LOC100283194 Elongation factor Tu, Zea mays [C0P699]

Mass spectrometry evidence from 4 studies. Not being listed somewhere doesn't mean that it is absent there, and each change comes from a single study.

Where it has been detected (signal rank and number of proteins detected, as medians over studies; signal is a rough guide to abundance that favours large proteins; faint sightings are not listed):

  leaf: rank 260 of 1500 (3 studies, 160 to 590)

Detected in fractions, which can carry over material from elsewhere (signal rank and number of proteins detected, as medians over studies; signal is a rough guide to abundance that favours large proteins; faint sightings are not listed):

  leaf, depleted of abundant proteins: rank 58 of 2100 (1 study)

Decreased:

  RuBisCO-depleted leaf extracts of maize inbred B73 | drought (10 days) vs well-watered, in inbred B73 | 2.2x (n=3)
  leaves of popcorn maize seedlings of the osmotic-sensitive inbred line 1877-3 | PEG osmotic stress vs control in sensitive line | 2.4x (n=3)